== MAK21 – Ribosome biogenesis protein MAK21 in Saccharomyces cerevisiae ==

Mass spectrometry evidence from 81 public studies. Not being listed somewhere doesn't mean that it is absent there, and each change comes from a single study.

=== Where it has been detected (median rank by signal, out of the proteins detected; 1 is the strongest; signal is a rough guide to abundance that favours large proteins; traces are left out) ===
- cultured cells: no. 960 of 3200 (71 studies, middle half 710 to 1400)
- colonies: no. 1600 of 2500 (1 study)

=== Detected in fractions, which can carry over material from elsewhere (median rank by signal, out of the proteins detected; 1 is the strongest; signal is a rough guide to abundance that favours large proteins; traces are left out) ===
- cultured cells, chromatin: no. 100 of 4300 (2 studies, 77 to 120)
- cultured cells, ER membranes, Rtn1 immunoisolation: no. 66 of 1600 (1 study)
- cultured cells, pellet fraction (high molecular weight complexes): no. 71 of 830 (1 study)
- cultured cells, crude membranes: no. 150 of 3500 (1 study)
- cultured cells, 24,000 g pellet: no. 160 of 3400 (1 study)
- cultured cells, carbonate-washed membranes: no. 170 of 2900 (1 study)
- cultured cells, 12,000 g pellet: no. 200 of 3600 (1 study)
- cultured cells, 78,000 g pellet: no. 170 of 2800 (1 study)
- cultured cells, 6,000 g pellet: no. 270 of 4000 (1 study)
- cultured cells, ribosomes: no. 190 of 1900 (1 study)
- cultured cells, 1,000 g pellet: no. 350 of 3900 (1 study)
- cultured cells, nucleus: no. 390 of 3400 (1 study)
- cultured cells, 3,000 g pellet: no. 440 of 3900 (1 study)
- cultured cells, insoluble fraction: no. 460 of 3000 (2 studies, 430 to 490)
- cultured cells, cytosol: no. 440 of 2600 (1 study)
- cultured cells, mitochondria: no. 540 of 3000 (1 study)
- cultured cells, ER membranes, Elo3 immunoisolation: no. 530 of 2100 (1 study)
- cultured cells, soluble fraction: no. 780 of 2700 (1 study)

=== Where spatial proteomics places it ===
- nucleus: yeast cells

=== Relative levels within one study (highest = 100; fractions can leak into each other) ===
- fractions of cultured cells: ER membranes, Rtn1 immunoisolation 100, carbonate-washed membranes 26, crude membranes 25, whole 14
- fractions of cultured cells: 30 kDa filter retentate 100, 50 kDa filter retentate 64, 100 kDa filter retentate 45
- fractions of cultured cells: 78,000 g pellet 100, 24,000 g pellet 90, 12,000 g pellet 68, 6,000 g pellet 57, down to cytosol 27

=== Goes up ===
- Saccharomyces cerevisiae P1 strain colonies grown 4 days on GMA medium; whi2 deletion vs wild type: 1.7-fold (n=3)
- Saccharomyces cerevisiae P1 strain colonies grown 4 days on GMA medium; psr1 psr2 double deletion vs wild type: 1.7-fold (n=3)
- Saccharomyces cerevisiae cells; 2 h recovery vs YPE growth, wild type: 1.9-fold (n=3)

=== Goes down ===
- wild-type Saccharomyces cerevisiae cells grown in SCD medium; tunicamycin (4 h) vs untreated: 2.2-fold (n=4)
- chromatin fraction of alpha-factor G1-arrested Saccharomyces cerevisiae cells; Zeocin vs untreated, in wild-type cells: 2.2-fold (n=3)
- Saccharomyces cerevisiae cells; 37 °C for 60 min vs 25 °C, Hsf1-depleted Msn2/4-deleted cells: 1.5-fold (n=3)
- Saccharomyces cerevisiae anchor-away strain cells; 42 °C for 30 min vs 25 °C, Hsf1-depleted Msn2/4-deleted cells: 1.7-fold (n=3)
- clarified lysate of Saccharomyces cerevisiae BY4742 cells from log-phase culture; desiccated and rehydrated soluble fraction vs total lysate: 1.7-fold (n=3)
- whole-cell homogenate of Saccharomyces cerevisiae (strain SSY122) cells grown in SCD medium; 8 mM DTT (2 h) vs untreated: 1.6-fold (n=3)
- whole-cell homogenate of Saccharomyces cerevisiae (strain SSY122) cells grown in SCD medium; 2 ug/ml tunicamycin (3 h) vs untreated: 1.7-fold (n=3)

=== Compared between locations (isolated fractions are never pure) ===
- high-speed sedimentation fractions of cross-linked lysate of Saccharomyces cerevisiae cells expressing Myc-tagged Tpk3; pellet vs supernatant fraction, unstressed: 26-fold higher (n=3)
- Saccharomyces cerevisiae cells expressing Elo3 bait grown in SCD complete medium; Elo3-isolated ER membranes vs whole cell lysate: 1.4-fold higher (n=3)

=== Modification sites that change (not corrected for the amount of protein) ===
- S12 phosphorylation (Q12176): Saccharomyces cerevisiae cells grown in synthetic dextrose complete medium; rapamycin for 1 h vs untreated, in npr1 deletion cells: 2.3-fold lower (n=3)
- S127 phosphorylation (Q12176): Saccharomyces cerevisiae BY4741 cells; starvation vs exponential growth: 1.8-fold lower (n=2)
- S129 phosphorylation (Q12176): Saccharomyces cerevisiae cells grown in SD medium; heat shock vs exponential growth, both untreated: 1.8-fold higher (n=3)
- S129 phosphorylation (Q12176): Saccharomyces cerevisiae BY4741 cells; starvation vs exponential growth: 2.9-fold lower (n=2)
- S130 phosphorylation (Q12176): Saccharomyces cerevisiae BY4741 cells; starvation vs exponential growth: 1.8-fold lower (n=2)
- S62 phosphorylation (Q12176): W303 Saccharomyces cerevisiae cells synchronized in G1 with alpha factor and released; nocodazole mitotic arrest (90 min) vs early S-phase (30 min) after release from G1: 1.3-fold lower (n=3)
- S62 phosphorylation (Q12176): Saccharomyces cerevisiae cells grown in SD medium; heat shock vs exponential growth, both untreated: quantified only in heat shock untreated (n=3)
- S710 phosphorylation (Q12176): Saccharomyces cerevisiae BY4741 cells; starvation vs exponential growth: 4.6-fold lower (n=2)
- S73 phosphorylation (Q12176): Saccharomyces cerevisiae BY4741 cells; starvation vs exponential growth: 4-fold lower (n=2)
- S80 phosphorylation (Q12176): Saccharomyces cerevisiae cells grown in synthetic dextrose complete medium; rapamycin for 1 h vs untreated, in npr1 deletion cells: 4.5-fold lower (n=3)
- S80 phosphorylation (Q12176): Saccharomyces cerevisiae BY4741 cells; starvation vs exponential growth: 4.6-fold lower (n=2)
- S818 phosphorylation (Q12176): Saccharomyces cerevisiae cells grown in synthetic dextrose complete medium; rapamycin for 1 h vs untreated, in npr1 deletion cells: 3.3-fold lower (n=3)
- S818 phosphorylation (Q12176): Saccharomyces cerevisiae wild-type cells grown in synthetic dextrose complete medium; nitrogen starvation vs exponential growth, wild type: 4.6-fold lower (n=6)
- S971 and/or S972 phosphorylation (Q12176): Saccharomyces cerevisiae BY4741 cells; starvation vs exponential growth: 3.8-fold lower (n=2)
- S977 and/or S978 phosphorylation (Q12176): Saccharomyces cerevisiae BY4741 cells; starvation vs exponential growth: 3.7-fold lower (n=2)